**Homo sapiens PPP6C Serine/threonine-protein phosphatase 6 catalytic subunit (entries 1 to 271 of 814)**

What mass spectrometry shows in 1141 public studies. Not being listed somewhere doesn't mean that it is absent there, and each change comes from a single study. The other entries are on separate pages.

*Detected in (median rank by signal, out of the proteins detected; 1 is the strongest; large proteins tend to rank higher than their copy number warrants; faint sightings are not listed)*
- NCI-H660 cells | #790 of 9500 (1 study)
- lung alveoli | #340 of 1700 (1 study)
- OV81.2 cells | #730 of 7200 (1 study)
- IMR-90 cells | #880 of 7500 (1 study)
- Huh7 cells (Homo sapiens with Poliovirus) | #440 of 1800 (1 study)
- CD4+CCR6+ T cells | #800 of 5000 (1 study)
- BLM cells | #1000 of 7700 (1 study)
- B-ALL cells | #500 of 1800 (1 study)
- VM-Cub-1 cells | #600 of 2400 (1 study)
- EGI-1 cells | #970 of 5800 (1 study)
- SiHa cells (Homo sapiens with Human papillomavirus type 16) | #800 of 3900 (1 study)
- sperm | #660 of 2600 (9 studies, middle half 640 to 960)
- U1 cells (Homo sapiens with Human immunodeficiency virus 1) | #1000 of 6400 (1 study)
- CD4+ T cells | #1200 of 7700 (3 studies, 860 to 2900)
- mammary xenograft tumor (Homo sapiens with Mus musculus) | #1200 of 8100 (1 study)
- blood | #800 of 3400 (1 study)
- SK-MEL-147 cells | #1200 of 8000 (1 study)
- memory T cells | #1000 of 5500 (1 study)
- 293T cells (Homo sapiens with Severe acute respiratory syndrome coronavirus 2) | #1200 of 7600 (1 study)
- RT-112 cells | #700 of 2600 (2 studies, 690 to 720)
- OECM-1 cells | #1200 of 6700 (1 study)
- giant cell tumor of bone cells | #1200 of 7000 (1 study)
- osteosarcoma cells | #1200 of 7100 (1 study)
- iPSC-derived astrocytes (Homo sapiens with JC polyomavirus) | #1200 of 7600 (1 study)
- naive T cells | #1100 of 5400 (1 study)
- HaCaT cells (Homo sapiens with Human alphaherpesvirus 1) | #1100 of 5800 (1 study)
- iPSC-derived retinal pigment epithelium | #1300 of 7600 (1 study)
- B cells | #1000 of 4900 (2 studies, 900 to 1100)
- cultured cancer cells | #1300 of 8300 (1 study)
- pancreatic cancer cells | #1200 of 7000 (2 studies, 1000 to 1400)
- retinal pigment epithelium | #1200 of 7100 (1 study)
- semen | #630 of 1800 (1 study)
- iPSC-derived microglia | #1200 of 6500 (3 studies, 950 to 2200)
- Jurkat cells | #1100 of 5600 (19 studies, middle half 960 to 1700)
- NCI-H1975 cells | #1100 of 5500 (2 studies, 910 to 1300)
- double-positive cells | #1200 of 5800 (1 study)
- reticulocytes | #520 of 1200 (1 study)
- lens | #450 of 880 (2 studies, 400 to 500)
- HMy2.C1R cells | #1400 of 7700 (1 study)
- osteoblasts | #1300 of 7100 (1 study)
- AC16 cells | #1300 of 6500 (2 studies, 330 to 2200)
- SNU-475 cells | #500 of 1000 (1 study)
- MV4-11 cells | #1300 of 6300 (6 studies, 1200 to 1700)
- CD8+ CAR-T cells | #1300 of 6400 (1 study)
- T2 cells | #1100 of 4700 (1 study)
- NALM-6 cells | #1400 of 8100 (1 study)
- LNCaP AI cells | #1300 of 6700 (1 study)
- platelets | #960 of 3500 (5 studies, 720 to 2000)
- SEM cells | #1500 of 8100 (1 study)
- red blood cells | #490 of 930 (1 study)
- LM2 cells | #1400 of 7400 (1 study)
- NCI-H1650 cells | #960 of 3300 (1 study)
- organotypic epidermis | #1400 of 6700 (1 study)
- SUP-T1 cells | #920 of 3100 (1 study)
- KARPAS-45 cells | #970 of 3400 (1 study)
- MOLT-16 cells | #970 of 3400 (1 study)
- peripheral blood leukemia cells | #1300 of 5600 (3 studies, 1300 to 1600)
- lymphoma cell lines | #1600 of 9100 (1 study)
- telencephalic organoids | #1300 of 5900 (1 study)
- iPSC-derived dopaminergic neurons | #1600 of 8800 (1 study)
- CD8+ T cell clones | #910 of 2800 (1 study)
- MCF7 and T47D cells | #1500 of 7400 (1 study)
- embryoid bodies | #1500 of 7200 (1 study)
- hTERT RPE-1 cells | #1500 of 7800 (2 studies, 1400 to 1600)
- 293T cells | #1300 of 5400 (2 studies, 1200 to 1300)
- SW620 cells | #1200 of 5000 (6 studies, 990 to 1600)
- CCRF-CEM cells | #1000 of 3600 (1 study)
- neurons | #1300 of 5800 (1 study)
- Ishikawa cells | #1300 of 5400 (2 studies, 1100 to 1400)
- teratoma | #1000 of 3400 (1 study)
- MEG-01 cells | #1500 of 7300 (2 studies, 1300 to 1600)
- AML cells | #1300 of 5800 (4 studies, 990 to 2600)
- OCI cells | #940 of 2900 (1 study)
- HUVEC-CS cells | #1300 of 5900 (1 study)
- internal thoracic artery endothelial cells | #960 of 3000 (1 study)
- MCF7-TR cells | #990 of 3100 (1 study)
- KM12L4a cells | #1300 of 5600 (1 study)
- ALL-SIL cells | #1000 of 3300 (1 study)
- nasal epithelium ALI culture (Homo sapiens with Severe acute respiratory syndrome coronavirus 2) | #1200 of 4300 (1 study)
- SNU-C5 cells (Homo sapiens with Escherichia coli) | #1700 of 9100 (1 study)
- neural progenitor cells | #1400 of 5700 (5 studies, 970 to 2900)
- T-ALL cells | #1200 of 4800 (2 studies, 1200 to 1300)
- SNU-C5 cells | #1600 of 8000 (1 study)
- nasal epithelium ALI culture | #1200 of 4300 (1 study)
- bone marrow reticulocytes | #760 of 1700 (1 study)
- low-grade serous ovarian cancer cells | #1100 of 3400 (1 study)
- HCCLM3 cells | #1400 of 5800 (1 study)
- A431 cells | #1600 of 7900 (3 studies, 1600 to 1900)
- A549 cells (Homo sapiens with Influenza B virus) | #1300 of 5300 (1 study)
- Huh7 cells (Homo sapiens with SARS coronavirus) | #1500 of 6500 (1 study)
- monocytes (Homo sapiens with Zika virus) | #990 of 2800 (1 study)
- THP-1 cells (Homo sapiens with Semliki Forest virus) | #1300 of 4900 (1 study)
- prostate cancer organoids | #1600 of 7100 (1 study)
- A549 cells (Homo sapiens with Influenza A virus) | #1600 of 7100 (4 studies, 1300 to 3100)
- mesangial cells | #1600 of 6800 (1 study)
- limbal epithelial stem cells | #1200 of 4100 (1 study)
- P12-ICHIKAWA cells | #1100 of 3300 (1 study)
- vertebra bone marrow | #1400 of 5400 (1 study)
- NB1 cells | #1700 of 8300 (2 studies, 1100 to 2400)
- thrombus | #660 of 1200 (1 study)
- H1792 cells | #1000 of 2900 (1 study)
- BJ-5ta cells | #1500 of 6400 (1 study)
- Huh7 cells | #1600 of 7200 (11 studies, middle half 1400 to 2300)
- colorectal cancer organoids | #1500 of 6200 (3 studies, 1400 to 2400)
- articular chondrocytes | #1600 of 7200 (1 study)
- HSB-2 cells | #1100 of 3300 (1 study)
- CD4+ CAR-T cells | #1400 of 5100 (1 study)
- bone marrow mesenchymal stem cells | #1200 of 4000 (3 studies, 370 to 2400)
- pancreatic tumor | #1700 of 7600 (3 studies, 1200 to 2100)
- lymphoblastoid cells | #1200 of 3600 (2 studies, 960 to 1400)
- JJN-3 cells | #1800 of 8400 (1 study)
- regulatory T cells | #1100 of 3100 (1 study)
- blood neutrophils | #1200 of 3800 (9 studies, middle half 830 to 1300)
- cerebral organoids | #1500 of 6100 (7 studies, 810 to 2900)
- SK-N-BE(2)-C cells | #1400 of 4700 (1 study)
- CD3+ T cells | #1100 of 3100 (1 study)
- pericytes | #1600 of 6500 (1 study)
- Ewing sarcoma cells | #1700 of 7300 (1 study)
- MelJuSo cells | #1600 of 6700 (1 study)
- Ramos cells | #1500 of 5500 (4 studies, 1000 to 1800)
- HAP1 cells | #1700 of 7000 (12 studies, middle half 1400 to 1900)
- TEX cells | #1600 of 6800 (1 study)
- VCaP cells | #1600 of 6300 (2 studies, 1100 to 2100)
- GP2d cells | #1600 of 6200 (1 study)
- macrophages | #1300 of 3900 (1 study)
- HL-60 cells | #1500 of 5500 (4 studies, 940 to 2600)
- microglia | #1700 of 7200 (1 study)
- T24 cells | #1300 of 4400 (4 studies, 860 to 3100)
- A549 cells (Homo sapiens with Human adenovirus C serotype 5) | #1500 of 5600 (1 study)
- PSN1 cells | #1900 of 8900 (1 study)
- H441 cells | #1800 of 7600 (3 studies, 1600 to 1900)
- HBEC3-KT cells | #1400 of 4600 (1 study)
- AML blasts | #1500 of 5800 (2 studies, 1400 to 1700)
- MOLT-4 cells | #1500 of 5600 (2 studies)
- choroid plexus organoids | #1600 of 6300 (1 study)
- cervical squamous cell carcinoma cells | #1600 of 6300 (1 study)
- 143B cells | #1400 of 4500 (1 study)
- A673 cells | #1600 of 5900 (2 studies, 1400 to 1800)
- T cells | #1300 of 3900 (6 studies, 480 to 2300)
- mature monocyte-derived dendritic cells | #1300 of 3800 (1 study)
- MIA PaCa-2 cells | #1600 of 6100 (9 studies)
- thymus | #1200 of 3100 (1 study)
- chronic lymphocytic leukemia cells | #1300 of 3800 (3 studies, 980 to 1500)
- SH-SY5Y cells | #1800 of 7300 (14 studies, middle half 1100 to 2100)
- HT-29 cells | #1800 of 7100 (6 studies, 1600 to 2400)
- 2-cell embryo | #1600 of 6100 (1 study)
- skull bone marrow | #1400 of 4300 (1 study)
- induced pluripotent stem cells | #1800 of 7300 (17 studies, middle half 1700 to 1900)
- Caco-2 cells (Homo sapiens with Severe acute respiratory syndrome coronavirus 2) | #1500 of 5100 (4 studies, 1200 to 2200)
- THP-1 macrophages | #1500 of 4800 (8 studies, middle half 1100 to 2000)
- melanoma | #1800 of 7300 (3 studies, 960 to 2300)
- stem cell-derived cerebral organoids | #1600 of 5600 (1 study)
- H9 embryonic stem cells | #1400 of 4600 (1 study)
- MOLM-13 cells | #1500 of 4800 (4 studies, 1000 to 1900)
- HEK293 Flp-In cells | #1900 of 8400 (1 study)
- H4 cells | #1500 of 5100 (1 study)
- THP-1 cells | #1500 of 4800 (17 studies, middle half 1200 to 2100)
- SeAx cells | #1200 of 3500 (1 study)
- pelvis bone marrow | #1600 of 5500 (1 study)
- OPM-2 cells | #1900 of 8100 (1 study)
- exocrine pancreas | #1600 of 5800 (2 studies, 1300 to 2000)
- conventional CD4+ T cells | #1200 of 3000 (1 study)
- pancreatic duct-like organoids | #1500 of 5200 (2 studies, 1400 to 1700)
- BE(2)-C cells | #1600 of 5400 (2 studies)
- DAOY cells | #1700 of 5900 (2 studies, 1600 to 1700)
- SW1463 cells | #2000 of 8600 (1 study)
- monocyte-derived mature dendritic cells | #1300 of 3900 (1 study)
- THP-1 macrophages (Homo sapiens with Vaccinia virus) | #1800 of 7200 (1 study)
- HPB-ALL cells | #1200 of 3200 (1 study)
- HT-1080 cells | #1500 of 5000 (5 studies, 880 to 3400)
- mature monocyte-derived dendritic cells (Homo sapiens with human herpesvirus 1) | #1300 of 3800 (1 study)
- OV231 cells | #1800 of 7200 (1 study)
- JeKo-1 cells | #1600 of 5500 (1 study)
- EBC-1 cells | #1800 of 7100 (1 study)
- KBM-7 cells | #1900 of 7500 (1 study)
- Huh7 cells (Homo sapiens with MERS coronavirus) | #1800 of 6900 (1 study)
- NCI-H929 cells | #2000 of 8500 (1 study)
- SNU-387 cells | #1800 of 6300 (2 studies, 1600 to 1900)
- Panc-1 cells | #1800 of 6600 (5 studies, 1400 to 2700)
- Flp-In 293 cells | #1900 of 7700 (1 study)
- monocyte-derived mature dendritic cells (Homo sapiens with Human alphaherpesvirus 1) | #1400 of 3900 (1 study)
- glioblastoma stem cells | #1300 of 3400 (1 study)
- LOUCY cells | #1300 of 3600 (1 study)
- umbilical cord blood | #1000 of 2200 (1 study)
- PNT1A cells | #1600 of 5300 (1 study)
- Caco-2 cells | #1600 of 4900 (6 studies, 1100 to 2900)
- blood platelets | #1100 of 2600 (4 studies, 750 to 1300)
- WM239A cells | #1900 of 7200 (1 study)
- KG-1a cells | #1700 of 6000 (1 study)
- SaOS-2 cells | #1700 of 5400 (2 studies, 1200 to 2100)
- HPNE cells | #1600 of 4900 (1 study)
- SK-N-BE(2) cells | #1800 of 6600 (2 studies, 1700 to 2000)
- intestinal epithelial cell monolayers | #1700 of 5500 (1 study)
- SW1990 cells | #1900 of 7000 (1 study)
- MCF-7 cells | #1500 of 4600 (32 studies, middle half 1300 to 1900)
- KM12SM cells | #1900 of 6700 (1 study)
- KM12C cells | #1900 of 6800 (1 study)
- HMC3 cells | #2100 of 8200 (1 study)
- SUM159PT cells | #1700 of 5600 (5 studies, 1400 to 3200)
- activated CD4+ T cells | #1300 of 3400 (1 study)
- iPSC-derived neuronal cells | #2000 of 7600 (1 study)
- liver sinusoidal endothelial cells | #1900 of 6800 (1 study)
- mammary epithelial and breast cancer cell lines | #1500 of 4300 (1 study)
- 92-1 cells | #1200 of 2900 (1 study)
- SKOV3-IP1 cells | #1800 of 6300 (1 study)
- peripheral blood AML blasts | #1700 of 5500 (1 study)
- RPMI-8226 cells | #1800 of 6200 (2 studies, 1500 to 2100)
- aortic endothelial cells | #1800 of 6100 (2 studies, 1300 to 2300)
- Hep3B2.1-7 cells | #1900 of 6600 (1 study)
- PEER cells | #1300 of 3400 (1 study)
- OKF6/TERT1 cells | #1500 of 4100 (1 study)
- H1299 cells | #2000 of 7300 (3 studies, 1700 to 2200)
- Merkel cell carcinoma xenograft tumor (Homo sapiens with Mus musculus) | #2400 of 11000 (1 study)
- OCI-AML5 cells | #1800 of 5900 (1 study)
- NCI-H1568 cells | #2000 of 7200 (1 study)
- TIG-3 cells | #1900 of 6700 (1 study)
- mature monocyte-derived dendritic cells (Homo sapiens with human herpesvirus 2) | #1400 of 3800 (1 study)
- CHME3 cells | #1400 of 3800 (1 study)
- brain organoids (Homo sapiens with Oropouche virus) | #1700 of 5200 (1 study)
- K562 cells | #1800 of 5900 (21 studies, middle half 1400 to 2200)
- AGS cells | #1700 of 5300 (3 studies, 1600 to 2300)
- Ewing sarcoma xenograft tumors (Homo sapiens with Mus musculus) | #1700 of 5600 (1 study)
- C1R cells | #1100 of 2200 (1 study)
- valve interstitial cells | #2000 of 7600 (1 study)
- A549-hACE2 cells (Homo sapiens with Severe acute respiratory syndrome coronavirus 2) | #1900 of 6700 (1 study)
- KMS-34 cells | #1600 of 4700 (1 study)
- LPS141 cells | #1900 of 6600 (1 study)
- SD-1 cells | #1800 of 5700 (1 study)
- bone marrow plasma cells | #1600 of 4900 (2 studies, 1600 to 1700)
- bone marrow leukemic blasts | #1100 of 2200 (1 study)
- PC-3 and PC-3M cells | #1200 of 2600 (1 study)
- monocyte-derived mature dendritic cells (Homo sapiens with Human alphaherpesvirus 2) | #1500 of 3900 (1 study)
- hepatic progenitor cells | #1400 of 3400 (1 study)
- C-28/I2 cells | #1500 of 3800 (1 study)
- coronary artery smooth muscle cells | #1500 of 4000 (1 study)
- EOL-1 cells | #1800 of 5900 (1 study)
- HEK293T cells | #1800 of 5600 (39 studies, middle half 1300 to 2400)
- OCI-AML3 cells | #1600 of 4300 (3 studies, 1100 to 2300)
- NIH:OVCAR-3 cells | #1700 of 4900 (1 study)
- trophectoderm-like cells | #2200 of 8600 (1 study)
- foreskin fibroblasts | #1700 of 5100 (2 studies)
- amygdala | #980 of 1700 (1 study)
- Mono-Mac-6 cells | #1800 of 6000 (1 study)
- HEK293 cells | #1800 of 6000 (46 studies, middle half 1500 to 2300)
- HEK293A cells | #1600 of 4400 (1 study)
- KG-1 cells | #1900 of 6000 (1 study)
- OVCAR-3 cells | #2200 of 8700 (2 studies, 1500 to 3000)
- SCC13 cells | #1600 of 4400 (1 study)
- LGG275 astrocytoma cells | #1700 of 5300 (1 study)
- embryonic stem cells | #2000 of 7200 (5 studies, 1400 to 2500)
- RCC4 cells | #1900 of 6300 (1 study)
- A549 cells | #1900 of 6300 (26 studies, middle half 1600 to 2300)
- patient-derived glioblastoma cells | #1500 of 4100 (1 study)
- H226 cells | #1300 of 3100 (1 study)
- fibroblasts (Homo sapiens with Murine respirovirus) | #2100 of 7300 (1 study)
- renal proximal tubular epithelial cells (Homo sapiens with BK polyomavirus) | #2100 of 7500 (1 study)
- A549-hACE2 cells | #2000 of 6700 (1 study)
- BT-474 cells | #1800 of 5800 (4 studies, 1600 to 2600)
- mobilized peripheral blood CD34+ cells | #2200 of 8300 (1 study)
- induced regulatory T cells | #1400 of 3500 (1 study)
- ChiPS4 cells | #1500 of 3900 (1 study)
- HFFF-TERT fibroblasts (Homo sapiens with Vaccinia virus) | #2000 of 6900 (2 studies)
- cultured adipocytes | #1900 of 6000 (1 study)
- lung tumor | #1800 of 5700 (4 studies, 1600 to 3100)
- HFFF-TERT fibroblasts | #2000 of 6900 (2 studies, 1900 to 2200)
- MCF10A cells | #2000 of 6400 (6 studies, 1000 to 3300)
- epithelial cells | #1300 of 2900 (1 study)
- QBI-293 cells | #2000 of 7000 (1 study)
- Patu-T cells | #1300 of 2800 (1 study)
- BT12 cells | #1200 of 2400 (1 study)
- HPAC cells | #1600 of 4100 (2 studies, 1400 to 1800)